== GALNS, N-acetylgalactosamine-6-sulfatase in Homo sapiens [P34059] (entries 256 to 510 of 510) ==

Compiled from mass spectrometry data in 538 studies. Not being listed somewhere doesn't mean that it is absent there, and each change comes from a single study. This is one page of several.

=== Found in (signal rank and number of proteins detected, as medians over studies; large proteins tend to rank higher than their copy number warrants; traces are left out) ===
• cortical organoids | #3600 of 5500 (2 studies, 3300 to 3900)
• U251 cells | #4000 of 6600 (2 studies, 2800 to 5200)
• bronchial epithelial cells | #3600 of 5500 (1 study)
• cardiac organoids | #4000 of 6600 (1 study)
• SW620 cells | #4400 of 7900 (1 study)
• HEK293T cells | #4500 of 8100 (8 studies, middle half 4000 to 5100)
• liver sinusoidal endothelial cells | #4100 of 6800 (1 study)
• GAMG cells | #4200 of 7000 (2 studies, 3300 to 5000)
• A549 cells (Homo sapiens with Human adenovirus C serotype 5) | #3700 of 5600 (1 study)
• HEK293 cells | #4300 of 7300 (6 studies, 3500 to 5700)
• OCI-AML2 cells | #3900 of 6100 (1 study)
• MDA-MB-231 cells | #4200 of 7000 (3 studies, 3200 to 5000)
• bronchial epithelial cells (Homo sapiens with Severe acute respiratory syndrome coronavirus 2) | #3700 of 5400 (1 study)
• MIA PaCa-2 cells | #4200 of 6800 (5 studies, 2800 to 4900)
• peripheral blood mononuclear cells | #3900 of 5900 (2 studies, 3300 to 4500)
• HT-29 cells | #4900 of 9100 (3 studies, 4200 to 5300)
• HCT116 cells | #4400 of 7400 (9 studies, middle half 4000 to 5300)
• 1BR3-hTERT cells | #4400 of 7400 (1 study)
• low-grade serous ovarian carcinoma cell lines | #3800 of 5500 (1 study)
• SH-SY5Y cells | #4700 of 8400 (6 studies, 3500 to 6700)
• RKO cells | #4400 of 7300 (3 studies, 1900 to 4600)
• ovarian tumor | #4400 of 7300 (3 studies, 4300 to 4900)
• mobilized peripheral blood CD34+ cells | #4700 of 8300 (1 study)
• LNCaP cells | #4200 of 6600 (3 studies, 2200 to 4600)
• PL-21 cells | #4000 of 5700 (1 study)
• ML-2 cells | #4000 of 5800 (1 study)
• DKFZ-BT40 cells | #3900 of 5600 (1 study)
• SEM cells | #4700 of 8100 (1 study)
• EBC-1 cells | #4400 of 7100 (1 study)
• hTERT RPE-1 cells | #4700 of 7800 (2 studies, 4400 to 4900)
• HaCaT cells | #5000 of 9000 (2 studies, 4400 to 5600)
• KG-1a cells | #4100 of 6000 (1 study)
• renal proximal tubular epithelial cells | #4600 of 7500 (1 study)
• HCCLM3 cells | #4100 of 5800 (1 study)
• MDA-MB-468 cells | #5000 of 8800 (2 studies, 3400 to 6500)
• telencephalic organoids | #4100 of 5900 (1 study)
• mesenchymal stem cells | #4400 of 6800 (3 studies, 1400 to 4700)
• NCI-H1568 cells | #4500 of 7200 (1 study)
• renal proximal tubular epithelial cells (Homo sapiens with BK polyomavirus) | #4600 of 7500 (1 study)
• TEX cells | #4400 of 6800 (1 study)
• myocardium | #4200 of 6000 (1 study)
• induced pluripotent stem cells | #4800 of 7800 (7 studies, 3800 to 5200)
• medulloblastoma | #4800 of 7700 (2 studies, 4300 to 5300)
• Huh7 cells | #4900 of 8200 (5 studies, 3300 to 5000)
• U1 cells (Homo sapiens with Human immunodeficiency virus 1) | #4400 of 6400 (1 study)
• A2780 cells | #4700 of 7300 (1 study)
• LP-1 cells | #5000 of 8100 (1 study)
• iPSC-derived astrocytes (Homo sapiens with JC polyomavirus) | #4800 of 7600 (1 study)
• exocrine pancreas | #4500 of 6700 (1 study)
• PC-3 cells | #4800 of 7600 (3 studies, 4500 to 5000)
• NCI-H1975 cells | #4900 of 7900 (1 study)
• prefrontal cortex | #5200 of 8500 (1 study)
• NCI-H929 cells | #5200 of 8500 (1 study)
• prostate cancer cells | #5500 of 9600 (1 study)
• SW480 cells | #5200 of 8500 (3 studies, 4100 to 5700)
• gastric cancer cell lines | #4900 of 7500 (1 study)
• melanoma cells | #4900 of 7400 (1 study)
• MCF10A cells | #5200 of 8400 (2 studies, 4300 to 6100)
• OPM-2 cells | #5100 of 8100 (1 study)
• Huh7 cells (Homo sapiens with Severe acute respiratory syndrome coronavirus 2) | #5000 of 7600 (1 study)
• cultured cancer cells | #5200 of 8300 (1 study)
• Ramos cells | #4800 of 6800 (1 study)
• medulloblastoma tumor | #5300 of 8300 (1 study)
• LM2 cells | #5000 of 7100 (1 study)
• THP-1 macrophages (Homo sapiens with Vaccinia virus) | #5000 of 7200 (1 study)
• A375 cells | #5400 of 8100 (3 studies, 3500 to 6000)
• 293T cells | #5300 of 7600 (1 study)
• LS1034 cells | #5400 of 7900 (1 study)
• 293T cells (Homo sapiens with Severe acute respiratory syndrome coronavirus 2) | #5300 of 7600 (1 study)
• JJN-3 cells | #5600 of 8400 (1 study)
• T-REx-293 cells | #5800 of 8900 (1 study)
• head and neck squamous cell carcinoma tumor | #5900 of 9200 (1 study)
• 1321N1 cells | #6400 of 11000 (1 study)
• OVCAR-3 cells | #5800 of 8700 (2 studies, 5100 to 6500)
• LS180 cells | #7600 of 11000 (1 study)

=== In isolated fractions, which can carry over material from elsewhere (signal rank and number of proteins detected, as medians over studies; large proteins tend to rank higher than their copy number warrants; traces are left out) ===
• IMR-90 cells, lysosomes | #110 of 1300 (1 study)
• A549 cells, late endosomes (Homo sapiens with Influenza A virus) | #420 of 7200 (1 study)
• MHCC97L cells, culture medium | #180 of 1100 (1 study)
• MIA PaCa-2 cells, culture medium | #300 of 2500 (3 studies, 78 to 470)
• PANC-1 cells, culture medium | #300 of 2000 (2 studies, 67 to 530)
• HEK293T cells, lysosomes | #360 of 2700 (1 study)
• urine, extracellular vesicles | #400 of 2800 (2 studies, 250 to 560)
• metastatic melanoma tissue, extracellular vesicles | #620 of 6000 (1 study)
• K562 cells, lysosomes | #530 of 3700 (1 study)
• A549 cells, culture medium | #520 of 2900 (2 studies, 390 to 650)
• nasal epithelial cells, mucus | #620 of 4000 (1 study)
• RKO cells, culture medium | #460 of 2200 (1 study)
• LS1034 cells, culture medium | #840 of 5700 (1 study)
• SW480 cells, culture medium | #850 of 5100 (1 study)
• JEG-3 cells, extracellular vesicles (Homo sapiens with Zika virus) | #480 of 1600 (1 study)
• SUIT-2 cells, culture medium | #530 of 1900 (1 study)
• bronchial epithelial cells, mucus | #860 of 4000 (1 study)
• KM12L4a cells, culture medium | #720 of 2700 (1 study)
• pancreatic ductal adenocarcinoma cells, secretome | #780 of 3100 (1 study)
• engineered vascular tissue, soluble extract | #1300 of 8100 (1 study)
• IMR-90 cells, soluble fraction | #1200 of 7100 (1 study)
• myotubes, culture medium | #740 of 2500 (1 study)
• angular gyrus, sarkosyl-insoluble fraction | #1100 of 4000 (1 study)
• A549 cells, early endosomes (Homo sapiens with Influenza A virus) | #1900 of 7400 (1 study)
• glioblastoma cells, mitochondria-associated membranes | #2200 of 7500 (1 study)

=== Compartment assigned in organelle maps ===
• lysosome | U2OS cells, Flp-In 293 cells, MRC-5 cells, fibroblasts, HFFF2 cells, liver, HEK293 cells, SGBS adipocytes, SGBS preadipocytes, iNeurons, CFBE41o- cells, A549 cells

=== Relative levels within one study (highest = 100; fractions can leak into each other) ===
• central nervous system cancer cell lines 100, bone cancer cell lines 74, thyroid cancer cells 70, pancreas cancer cell lines 68, down to autonomic ganglia cancer cell lines 34
• HCC1569 cells 100, MCF7 cells 80, HCC70 cells 78, HCC1187 cells 61, down to SK-BR-3 cells 42
• SUM185PE cells 100, HCC2157 cells 91, HCC1937 cells 91, MDA-MB-468 cells 70, down to MDA-MB-453 cells 48
• foreskin fibroblasts 100, embryoid bodies 57, induced pluripotent stem cells 40
• foreskin fibroblasts 100, embryoid bodies 99, embryonic stem cells 51
• U-937 cells 100, THP-1 cells 86, NB4 cells 74, KG-1 cells 72, down to SET-2 cells 9
• SK-MEL-3 cells 100, RPMI-7951 cells 97, G-361 cells 52, SH-4 cells 45, down to SK-MEL-1 cells 18
• Kasumi-10 cells 100, PEER cells 100, COG-LL-355h cells 94, COG-LL-394h cells 94, down to CCRF-SB cells 27
• TT cells 100, KYSE-270 cells 50, SU.86.86 cells 49, COR-L24 cells 7
• Jurkat cells 100, CAL-33 cells 90, HEK293T cells 85, SK-N-AS cells 45
• NCI-H2030 cells 100, MCF7 cells 70, NCI-H1975 cells 58, LPS141 cells 36, down to SK-MEL-147 cells 13
• AsPC-1 cells 100, MIA PaCa-2 cells 78, PANC-1 cells 56, SW1990 cells 19, down to Panc 10.05 cells 15
• U2OS cells 100, HepG2 cells 71, RKO cells 64, LNCaP cells 46, down to HEK293 cells 9
• NCI-H1437 cells culture medium 100, NCI-H1975 cells culture medium 61, NCI-H23 cells culture medium 33
• fractions of neural stem cells: cytosol 100, whole 81, nucleus 29
• fractions of HEK293T cells: SEC61b-positive ER membrane vesicles 100, microsomes 30, whole 16

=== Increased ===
• human 1BR3-hTERT immortalized fibroblasts; 6 Gy irradiation (48 h) vs untreated, in PBRM1 knockout cells: 1.8x (n=2)
• human A431 epidermoid carcinoma cells; gefitinib (48 h) vs untreated, both with control siRNA: 1.5x (n=3)
• human A431 epidermoid carcinoma cells; gefitinib (48 h) vs untreated, both with BCL6 siRNA: 1.3x (n=3)
• human A673 Ewing sarcoma cells with doxycycline-inducible EWSR1-FLI1 shRNA; doxycycline-induced EWSR1-FLI1 knockdown vs untreated: 1.6x (n=3)
• adrenal gland tissue from children; adrenocortical tumour vs normal adrenal tissue: 1.7x (n=32)
• human ASC/TERT1 adipose-derived mesenchymal stem cells carrying an empty vector; osteogenic induction for 14 days vs growth medium (day 0), mock control cells: 1.8x (n=3)
• surgically resected breast tissue from patients with triple-negative breast cancer; triple-negative breast tumor vs matched adjacent non-tumor tissue: 1.8x (n=9)
• engineered cardiac microtissues from human embryonic stem cell-derived cardiomyocytes and fibroblasts; hESC-macrophage engraftment vs no macrophages, day 3: 2.1x (n=7)
• cerebrospinal fluid from human patients; subarachnoid hemorrhage vs control: 2x (n=4)
• 10-week cortical organoids differentiated from human induced pluripotent stem cells vs human induced pluripotent stem cells (UCLiOO017-A-1 line); cortical organoids (IDMA medium) vs undifferentiated iPSCs: 1.8x (n=3)
• 10-week cortical organoids differentiated from human induced pluripotent stem cells vs human induced pluripotent stem cells (UCLiOO017-A-1 line); cortical organoids (BrainPhys medium) vs undifferentiated iPSCs: 3.7x (n=3)
• cultured human cells (FamB set); Torin plus ATR inhibitor vs Torin alone: 1.4x (n=4)
• normal human dermal fibroblasts cultured in vitro; conversion into adipocyte-like cells vs non-converted fibroblasts: 3x (n=6)
• human neocortex-derived neuroepithelial stem cell cultures; 30 days of differentiation vs undifferentiated stem cells: 18x (n=3)
• human neocortex-derived neuroepithelial stem cell cultures; 60 days of differentiation vs undifferentiated stem cells: 61x (n=3)
• human neocortex-derived neuroepithelial stem cell cultures; 90 days of differentiation vs undifferentiated stem cells: 47x (n=3)
• human neocortex-derived neuroepithelial stem cell cultures; 120 days of differentiation vs undifferentiated stem cells: 19x (n=2)
• embryoid bodies differentiated from human hi12 iPSCs vs human hi12 induced pluripotent stem cells; embryoid bodies vs iPSCs: 1.4x (n=3)
• embryoid bodies differentiated from human H9 embryonic stem cells vs human H9 embryonic stem cells; embryoid body differentiation vs undifferentiated stem cells: 1.3x (n=3)
• embryoid bodies differentiated from human HS980 embryonic stem cells vs human HS980 embryonic stem cells; embryoid body differentiation vs undifferentiated stem cells: 1.9x (n=3)
• human EW-22 Ewing sarcoma cells with doxycycline-inducible EWSR1-FLI1 shRNA; doxycycline-induced EWSR1-FLI1 knockdown vs untreated: 1.6x (n=3)
• conditioned medium of patient-derived human glioblastoma cell lines MGG4, MGG6 and MGG8; differentiated glioma cells vs glioma stem-like cells: 18x (n=3)
• human GSC456 glioblastoma stem cells; YRDC knockdown vs control knockdown, both in high threonine medium: 1.5x (n=4)
• human HCC827 lung adenocarcinoma cells; gefitinib-resistant HCC827/GR vs parental HCC827: 5.1x (n=3)
• human HCCLM3 hepatocellular carcinoma cells; TGFB1 (10 ng/mL, 48 h) vs untreated: 1.8x (n=3)
• human HEK293 wild-type cells; hypoxia (1% O2, 1 week) vs normoxia (21% O2): 1.6x (n=3)
• human HEK293T cells; chronic heat stress 39 °C for 4 days vs 37 °C, wild type: 2x (n=3)
• human HEK293T cells; chronic heat stress 39 °C for 4 days vs 37 °C, Hsp90α knockout: 3.2x (n=3)
• human HEK293T cells; chronic heat stress 39 °C for 4 days vs 37 °C, Hsp90β knockout: 2.6x (n=3)
• human HT29 colorectal cancer cells; PHD2 and GSTP1 double knockout vs control: 2.2x (n=3)
• proliferative early-passage human IMR90 lung fibroblasts; serum starvation (0.01% FBS, 1 day) vs complete medium: 1.5x (n=3)
• induced hepatocytes differentiated from human iPSCs in culture vs human induced pluripotent stem cells; induced hepatocytes vs iPSCs, both control: 3.4x (n=5)
• H9 human embryonic stem cells differentiating into induced neurons by NGN2 induction; day 2 vs day 0 of neuronal differentiation: 1.6x (n=2)
• H9 human embryonic stem cells differentiating into induced neurons by NGN2 induction; day 4 vs day 0 of neuronal differentiation: 2.3x (n=2)
• H9 human embryonic stem cells differentiating into induced neurons by NGN2 induction; day 6 vs day 0 of neuronal differentiation: 2.3x (n=2)
• H9 human embryonic stem cells differentiating into induced neurons by NGN2 induction; day 8 vs day 0 of neuronal differentiation: 2.6x (n=2); this study has 2 more such comparisons
• human iPSC-derived cells carrying doxycycline-inducible NGN2, cultured feeder-free; day 7 of neuronal induction vs undifferentiated iPSCs: 2.7x (n=3)
• human iPSC-derived cells carrying doxycycline-inducible NGN2, cultured feeder-free; day 14 of neuronal induction vs undifferentiated iPSCs: 2.7x (n=3)
• human iPSC-derived cardiomyocytes; day 60 vs day 5 of maturation, cTnC D65A mutant: 3.1x (n=3)
• human iPSC-derived endothelial cells vs human induced pluripotent stem cells; iPSC-derived endothelial cells (day 21) vs undifferentiated iPSCs: 2.4x (n=3)
• human induced pluripotent stem cells differentiated into keratinocytes in culture; day 17 of differentiation vs day 0: 1.8x (n=5)
• human Ff-I01 iPSCs differentiated into hepatocyte-like cells in 2D culture; day 4 of differentiation vs day 0 iPSCs: 1.4x (n=2)
• human Ff-I01 iPSCs differentiated into hepatocyte-like cells in 2D culture; day 7 of differentiation vs day 0 iPSCs: 1.8x (n=3)
• human Ff-I01 iPSCs differentiated into hepatocyte-like cells in 2D culture; day 9 of differentiation vs day 0 iPSCs: 2.2x (n=3)
• human Ff-I01 iPSCs differentiated into hepatocyte-like cells in 2D culture; day 11 of differentiation vs day 0 iPSCs: 3.1x (n=3); this study has 3 more such comparisons
• human jejunal enteroids derived from adult stem cells; basal-out suspension culture vs Matrigel culture, both in differentiation medium for 6 days: 2.3x (n=4)
• human jejunal enteroids derived from adult stem cells; apical-out suspension culture vs Matrigel culture, both in differentiation medium for 6 days: 3.1x (n=4)
• immortalized human KM155C25 skeletal muscle satellite cells; differentiation day 1 (24 h) vs proliferating myoblasts (day -1): 1.6x (n=3)
• immortalized human KM155C25 skeletal muscle satellite cells; differentiation day 2 (48 h) vs proliferating myoblasts (day -1): 1.4x (n=3)
• immortalized human KM155C25 skeletal muscle satellite cells; differentiation day 3 (72 h) vs proliferating myoblasts (day -1): 1.6x (n=3)
• immortalized human KM155C25 skeletal muscle satellite cells; differentiation day 4 (96 h) vs proliferating myoblasts (day -1): 1.7x (n=3)
• human LNCaP prostate cancer cells vs human RWPE-1 benign prostate epithelial cells; LNCaP prostate cancer cells vs benign RWPE-1 cells, both in MEM: 1.9x (n=3)
• human LNCaP cells grown in charcoal-stripped serum medium; 10 nM R1881 vs ethanol vehicle: 2.3x (n=3)
• lung tissue of non-small cell lung cancer patients; lung tumor vs normal tumor-adjacent tissue: 1.9x (n=25)
• human MCF7 breast cancer cells; STARD7 shRNA knockdown vs control shRNA: 2.4x (n=3)
• human MDA-MB-231 breast cancer cells; palbociclib (7 days) vs DMSO, in serum-containing medium: 2.1x (n=2)
• human MDA-MB-231 breast cancer cells; palbociclib (7 days) vs DMSO, serum-free medium for the last 24 h: 2.2x (n=3)
• serum-free culture medium of human MDA-MB-231 breast cancer cells; palbociclib (7 days) vs DMSO: 1.6x (n=3)
• human MOLM-14 acute myeloid leukemia cells; crenolanib plus HPI-1 combination vs DMSO control: 1.3x (n=3)
• primary human myotubes differentiated in culture from skeletal muscle myoblasts in serum-free medium; day 10 vs day 1 of differentiation, with IGF1: 1.7x (n=4)
• human OMM2.5 uveal melanoma cells expressing Cas9 with a doxycycline-inducible CDS2 sgRNA; doxycycline-induced CDS2 knockout vs DMSO vehicle: 1.5x (n=3)
• human RD-ES Ewing sarcoma cells with doxycycline-inducible EWSR1-FLI1 shRNA; doxycycline-induced EWSR1-FLI1 knockdown vs untreated: 1.5x (n=3)
• human ReNcell neural stem cells differentiated into neurons; day 3 vs day 0 of neuronal induction, 2D culture: 2x (n=2)
• human ReNcell neural stem cells differentiated into neurons; day 8 vs day 0 of neuronal induction, 2D culture: 1.8x (n=2)
• human ReNcell neural stem cells differentiated into neurons; day 18 vs day 0 of neuronal induction, 2D culture: 2.9x (n=2)
• human ReNcell neural stem cells differentiated into neurons; day 3 vs day 0 of neuronal induction, 3D culture: 1.6x (n=2); this study has 2 more such comparisons
• human SH-SY5Y neuroblastoma cells; differentiated vs undifferentiated, wild type: 1.6x (n=3)
• human SH-SY5Y neuroblastoma cells; FT671 vs DMSO, undifferentiated: 4.1x (n=3)
• human SH-SY5Y neuroblastoma cells; retinoic acid in 10% FBS for 6 days vs undifferentiated: 2x (n=3)
• human SH-SY5Y neuroblastoma cells; differentiation for 10 days vs undifferentiated, wild type: 2.1x (n=3)
• PMA-differentiated human THP-1 macrophages; MVA infection (12 h) vs mock-infected (12 h): 1.3x (n=2)
• PMA-differentiated human THP-1 macrophages; MVA infection with cytosine arabinoside (12 h) vs mock-infected (12 h): 1.3x (n=2)
• human naive pluripotent stem cells differentiated in 2D culture toward trophectoderm; 2% DMSO vs N2B27 medium without DMSO: 2.3x
• human UM-Chor1 chordoma cells expressing Cas9; TBXT-inhibiting DARPin D4 vs control DARPin E3_5, both with non-targeting sgRNA: 1.5x (n=3)
• urine of human adults; Crohn's disease vs healthy controls: 1.6x (n=50)
• human WaGa Merkel cell carcinoma cells; TA shRNA knockdown vs no knockdown, both with doxycycline for 9 days: 2.6x (n=3)
• human WaGa Merkel cell carcinoma cells; TA shRNA knockdown vs wild type (10 days): 1.8x (n=3)
• secreted proteins in culture medium of human WI-26 fibroblasts; GRASP55 knockout vs wild type: 2.8x (n=4)
• human WI-38 fibroblast cells; aging vs control: 2.2x

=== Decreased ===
• BRAF-inhibitor-resistant human A375R melanoma cells selected with PLX4032 vs human A375 melanoma cells; BRAF-inhibitor-resistant A375R vs parental A375, both DMSO-treated: 1.8x (n=4)
• human A549-ACE2 cells; SARS-CoV-2 infection (24 h) vs uninfected: 1.5x (n=2)
• high-abundance-protein-depleted serum from adult humans; COVID-19 patients vs healthy controls: 1.3x (n=7)
• human Calu-3 cells; SARS-CoV-2 infection (24 h) vs mock: 1.3x (n=3)
• secreted proteins in conditioned medium of cultured human cells; STM METTL3 inhibitor vs DMSO: 1.4x (n=4)
• laser-microdissected epithelial cells from human fallopian tube lesions and high-grade serous carcinoma; STIL vs FOXJ1-negative epithelium: 1.8x (n=8)
• laser-microdissected epithelial cells from human fallopian tube lesions and high-grade serous carcinoma; invasive carcinoma vs FOXJ1-negative epithelium: 1.6x (n=6)
• human HEK293T cells; MG132 vs DMSO in complete medium: 2.8x (n=4)
• human HEK293T cells; MG132 vs DMSO in cysteine-free medium: 1.9x (n=4)
• lysosomes purified from human HEK293T cells; LYSET knockout vs wild type: 4.5x (n=3)
• immature hepatocytes (day 16 of differentiation) derived from human embryonic stem cells; HNF4A DNA-binding domain deletion vs wild type, at day 16: 1.8x (n=4)
• human HMC3 microglial cells; Torin2 (24 h) vs DMSO: 1.8x (n=3)
• human induced pluripotent stem cells 201B7 vs human dermal fibroblasts HDF1388 in culture; iPSC 201B7 vs parental dermal fibroblasts: 2.6x (n=3)
• lysosomes isolated by Lyso-IP from human K562 CRISPRi cells (total lysosomal extract); ATP6V1E1 knockdown vs non-targeting control: 2.9x (n=3)
• liver tissue from patients with hepatocellular carcinoma; hepatocellular carcinoma tumor vs adjacent non-tumor tissue: 2.6x (n=124)
• formalin-fixed paraffin-embedded liver tissue from patients with hepatocellular carcinoma; lymphocyte-rich hepatocellular carcinoma vs adjacent normal tissue: 2.3x (n=13)
• IL-2 expanded human MAIT cells isolated from blood and cultured; stimulation (anti-CD3/CD28, IL-12, IL-18, 18 h) vs IL-2 only: 1.6x (n=4)
• cytosolic fraction of human MB135 myoblasts with inducible PABPN1 Ala16; doxycycline-induced expanded PABPN1 (Ala16) vs vehicle: 1.6x (n=3)
• soluble nuclear fraction of human MB135 myoblasts with inducible PABPN1 Ala16; doxycycline-induced expanded PABPN1 (Ala16) vs vehicle: 4.1x (n=3)
• human MCF7 breast cancer cells; long-term estrogen-deprived (LTED) vs parental, both serum-starved and unstimulated: 2.6x (n=3)
• human MCF7 breast cancer cells; long-term estrogen-deprived (LTED) cells in their own estrogen-free medium vs parental cells in normal medium: 2.3x (n=3)
• human MCF7 breast cancer cells; long-term estrogen deprivation vs parental regular medium: 2x (n=3)
• human OE33 oesophageal adenocarcinoma cells; radioresistant OE33R vs parental radiosensitive OE33P: 2.1x (n=4)
• laser-microdissected cells from formalin-fixed prostate tissue of a patient with signet ring cell carcinoma; signet ring carcinoma cells vs non-cancerous epithelial cells: 2.8x (n=3)
• human PSN1 pancreatic cancer cells; JNJ-64619178 plus indisulam (96 h) vs DMSO: 2.1x (n=8)
• human induced pluripotent stem cell-derived retinal pigment epithelium monolayers; 48 h after enzymatic dissociation vs undissociated monolayer: 1.5x (n=3)
• human RPE1 cells arrested in G1 with palbociclib; palbociclib alone (enlarged) vs palbociclib plus Torin1 for 6 days: 1.4x (n=3)
• human RPE1 cells arrested in G1 with palbociclib; enlarged cells vs contact-inhibited cells, both in palbociclib for 6 days: 2.2x (n=3)
• human SKOV3-IP1 ovarian cancer cells; 500 nM decitabine vs untreated: 2x (n=3)
• sputum of adults and adolescents; primary ciliary dyskinesia vs cystic fibrosis before therapy: 1.8x (n=29)
• culture supernatant of human THP-1 cells; TNF plus cycloheximide (24 h) vs before treatment: 1.5x (n=4)
• human U-2 OS osteosarcoma cells; CPSF6 knockdown vs non-silencing control, both at 37 °C: 1.7x (n=4)
• human U-2 OS osteosarcoma cells; CPSF6 knockdown vs non-silencing control, both at 39 °C: 1.9x (n=4)
• human U-2 OS osteosarcoma cells; 32 °C vs 37 °C in non-silencing control cells: 2.6x (n=4)
• human U-2 OS osteosarcoma cells; 32 °C vs 37 °C in CPSF6 knockdown cells: 1.9x (n=4)
• urine of adult people; CKD stage 5 vs healthy controls: 6.4x (n=6)
• urine of adult people; CKD stage 5 vs CKD stage 1: 14x (n=9)

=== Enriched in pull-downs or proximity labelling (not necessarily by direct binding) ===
• anti-HA pull-downs from human A549 cells expressing HA-tagged viral proteins; HA-SARS-CoV ORF8 pull-down vs control pull-down: quantified only in SARS ORF8 (n=4)
• lysosome immunoprecipitates (LysoIP, HA-tagged) from patient-derived glioblastoma stem-like cells vs FLAG-tag control immunoprecipitates from patient-derived glioblastoma stem-like cells; HA lysosome IP vs FLAG control IP, both DMSO-treated: quantified only in HA DMSO (n=4)
• lysosome immunoprecipitates (LysoIP, HA-tagged) from patient-derived glioblastoma stem-like cells vs FLAG-tag control immunoprecipitates from patient-derived glioblastoma stem-like cells; HA lysosome IP vs FLAG control IP, both mepazine-treated: quantified only in HA mepazine (n=4)
• lysosome immunoprecipitations from human 293T cells expressing tagged TMEM192; TMEM192-3xHA vs TMEM192-2xFLAG IP, in parental cells: quantified only in PAR HA LysoIP (n=4)
• lysosome immunoprecipitations from human 293T cells expressing tagged TMEM192; TMEM192-3xHA vs TMEM192-2xFLAG IP, in TECPR2 mutant cells: quantified only in MUT HA LysoIP (n=4)
• anti-myc pull-downs from human HEK293T cells; EMC1-myc (Bpa variants) pull-down vs empty vector control: 3.3x (n=4)
• primary high-grade serous ovarian cancer cells derived from patient ascites and cultured ex vivo; 3D spheres enriched for cancer stem cells vs adherent 2D culture: 3.5x (n=10)

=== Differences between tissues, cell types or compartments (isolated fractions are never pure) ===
• Homo sapiens A549 cells; late vs early endosomes, infected without amphotericin B: 7.1x higher (n=3)
• Homo sapiens; cultured fibroblasts vs cultured keratinocytes: 13x higher (n=5)
• conditioned medium of human DiFi colorectal cancer cells; exomeres vs extracellular vesicle pellet, 2D culture: quantified only in Exomere 2D (n=3)
• conditioned medium of human DiFi colorectal cancer cells; supermeres vs extracellular vesicle pellet, 2D culture: quantified only in Supermere 2D (n=3)
• conditioned medium of human DiFi colorectal cancer cells; exomeres vs extracellular vesicle pellet, 3D culture: 13x higher (n=3)
• conditioned medium of human DiFi colorectal cancer cells; supermeres vs extracellular vesicle pellet, 3D culture: 15x higher (n=3)
• laser-microdissected epithelial cells from human fallopian tube lesions and high-grade serous carcinoma; FOXJ1-positive vs FOXJ1-negative epithelium: 1.5x higher (n=25)
• Homo sapiens; fibroblasts vs iPSCs: 2.5x higher (n=3)
• Homo sapiens; foreskin fibroblasts vs H9 embryonic stem cells: 1.5x higher (n=3)
• Homo sapiens; foreskin fibroblasts vs HS980 embryonic stem cells: 2x higher (n=3)
• Homo sapiens foreskin fibroblasts; nuclear vs cytoplasmic fraction, mock-infected: 3.8x higher (n=3)
• Homo sapiens; HUVECs vs iPSCs: 2.3x higher (n=3)
• human neural stem cells; nucleus vs whole cell input: 2.8x lower (n=4)
• human neural stem cells; nucleus vs cytosol: 3.5x lower (n=4)
• Homo sapiens; fibroblast-like synoviocytes vs mesenchymal stromal cells: 1.8x higher (n=5)